# LPC 19:0

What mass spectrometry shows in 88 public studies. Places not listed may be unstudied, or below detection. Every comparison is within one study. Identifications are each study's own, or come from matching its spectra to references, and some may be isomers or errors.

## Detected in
• blood plasma (Homo sapiens); 12 studies
• blood serum (Homo sapiens); 8 studies
• liver (Mus musculus); 7 studies
• blood plasma (Mus musculus); 7 studies
• cerebral cortex (Mus musculus); 4 studies
• blood plasma (Rattus norvegicus); 4 studies
• kidney (Mus musculus); 3 studies
• skeletal muscle (Mus musculus); 3 studies
• retina (Mus musculus); 3 studies
• sciatic nerve (Mus musculus); 3 studies
• subcutaneous adipose tissue (Homo sapiens); 2 studies
• left ventricle (Homo sapiens); 2 studies
• feces (Mus musculus); 2 studies
• basal ganglia (Mus musculus); 2 studies
• cerebellum (Mus musculus); 2 studies
• hippocampus (Mus musculus); 2 studies
• hypothalamus (Mus musculus); 2 studies
• medulla (Mus musculus); 2 studies
• midbrain (Mus musculus); 2 studies
• olfactory bulb (Mus musculus); 2 studies
• pons (Mus musculus); 2 studies
• thalamus (Mus musculus); 2 studies
• blood serum (Mus musculus); 2 studies
• lung (Mus musculus); 2 studies
• liver (Rattus norvegicus); 2 studies
• eggs (Aedes albopictus); 1 study
• blood plasma (Canis lupus familiaris); 1 study
• skeletal muscle (Danio rerio); 1 study
• whole body (Haemonchus contortus); 1 study
• HEK293 cells (Homo sapiens); 1 study
• dried blood spots (Homo sapiens); 1 study
• Huh7 cells (Homo sapiens); 1 study
• Huh-7 Lok cells (Homo sapiens); 1 study
• GSC 8-11 cells (Homo sapiens); 1 study
• pancreatic cyst fluid (Homo sapiens); 1 study
• skeletal muscle (Homo sapiens); 1 study
• muscle (Homo sapiens); 1 study
• visceral adipose tissue (Homo sapiens); 1 study
• jejunum lumen (Homo sapiens); 1 study
• feces (Homo sapiens); 1 study
• bone (Homo sapiens); 1 study
• superior frontal grey matter (Homo sapiens); 1 study
• superior frontal white matter (Homo sapiens); 1 study
• superior parietal grey matter (Homo sapiens); 1 study
• superior parietal white matter (Homo sapiens); 1 study
• blood (Homo sapiens); 1 study
• Hep3B cells (Homo sapiens); 1 study
• HT-1080 cells (Homo sapiens); 1 study
• adrenal gland (Mus musculus); 1 study
• brown adipose tissue (Mus musculus); 1 study
• ear skin (Mus musculus); 1 study
• small intestine (Mus musculus); 1 study
• white adipose tissue (Mus musculus); 1 study
• dorsal root ganglion (Mus musculus); 1 study
• macrophages (Mus musculus); 1 study
• epididymal adipose tissue (Mus musculus); 1 study
• lung airways (Mus musculus); 1 study
• cecal contents (Mus musculus); 1 study
• cecal contents (Mus musculus with Eggerthella lenta); 1 study
• large intestine contents (Mus musculus); 1 study
• large intestine contents (Mus musculus with Eggerthella lenta); 1 study
• small intestine contents (Mus musculus); 1 study
• small intestine contents (Mus musculus with Eggerthella lenta); 1 study
• lung (Mus musculus with Mycobacterium tuberculosis); 1 study
• adipose tissue (Mus musculus); 1 study
• inguinal adipose tissue (Mus musculus); 1 study
• perigonadal adipose tissue (Mus musculus); 1 study
• heart (Mus musculus); 1 study
• proximal small intestine contents (Mus musculus); 1 study
• mid small intestine contents (Mus musculus); 1 study
• distal small intestine contents (Mus musculus); 1 study
• bone marrow myeloid cells (Mus musculus); 1 study
• heart ventricle (Mus musculus); 1 study
• liver tumor (Mus musculus); 1 study
• CD4+ T cells (Mus musculus); 1 study
• bone marrow-derived macrophages (Mus musculus); 1 study
• supraspinatus muscle (Rattus norvegicus); 1 study
• distal colon (Rattus norvegicus); 1 study
• colon (Rattus norvegicus); 1 study
• intestinal neoplasm (Rattus norvegicus); 1 study
• blood serum (Rattus norvegicus); 1 study
• gastrocnemius muscle (Rattus norvegicus); 1 study
• heart (Rattus norvegicus); 1 study
• kidney (Rattus norvegicus); 1 study
• lung (Rattus norvegicus); 1 study
• feces (microbial community with Homo sapiens); 1 study

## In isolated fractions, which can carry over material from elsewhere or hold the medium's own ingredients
• heart, mitochondria (Mus musculus); 1 study
• skeletal muscle, mitochondria (Mus musculus); 1 study
• blood plasma, lipoprotein fractions (Mus musculus); 1 study
• kidney cortex, mitochondria (Rattus norvegicus); 1 study

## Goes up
• cerebral cortex of male C57BL/6J mice | aged (112 weeks) vs young (8 weeks) | 1.6-fold (n=5)
• left ventricle heart tissue of mice | infarct region 3 h after ischemia/reperfusion vs sham control | 2.1-fold (n=6)
• left ventricle heart tissue of mice | infarct region 24 h after ischemia/reperfusion vs sham control | 2.1-fold (n=6)
• left ventricle heart tissue of mice | infarct region 3 days after ischemia/reperfusion vs sham control | 1.7-fold (n=6)
• human A+ erythrocyte cultures (pellets) | Babesia divergens infection vs uninfected | 5-fold (n=4)
• white adipose tissue of adult male F344 rats | 8 weeks of endurance training vs sedentary control | 2.1-fold (n=5)

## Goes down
• blood plasma of adult humans | metabolic syndrome (visit 1) vs control | 1.8-fold (n=10)
• blood plasma of mice | db/db diabetic vs db/m control | 3.1-fold (n=5)
• blood plasma of fasted adult Beagle dogs in the prednisolone study | prednisolone (3 days) vs before treatment | 2.2-fold (n=8)
• blood plasma of fasted adult Beagle dogs in the tetracosactide study | tetracosactide (25 weeks) vs before treatment | 2.3-fold (n=6)
• blood plasma of B16F10 melanoma-bearing C57BL/6 mice | SCD inhibitor CAY10566 vs vehicle, both on low oleic acid diet | 3.4-fold (n=6)
• blood plasma of 26-week-old female mice | alkylglycerol diet vs standard chow, in dilated cardiomyopathy | 1.7-fold (n=7)
• blood plasma of 26-week-old female mice | alkylglycerol diet vs standard chow, in non-transgenic mice | 1.9-fold (n=11)
• blood plasma of adult male FVB/NJ mice | streptozotocin-induced diabetes (16 weeks) vs non-diabetic vehicle | 1.9-fold (n=6)
• blood plasma of female LDLr-/- mice | trifluoroacetate vs PBS vehicle | 1.8-fold (n=10)
• serum from older men | diabetes vs non-diabetic controls | 2.1-fold (n=5)
• bone marrow-derived macrophages from mice | LPS plus IFNγ vs untreated | 3.8-fold (n=4)
• feces of infants and young children | age 2 months vs birth | 3.7-fold (n=40)
• feces of infants and young children | age 24 months vs birth | 6.9-fold (n=40)
• subcutaneous white adipose tissue pools from humans | obese vs lean, subcutaneous depot | 4.4-fold (n=3)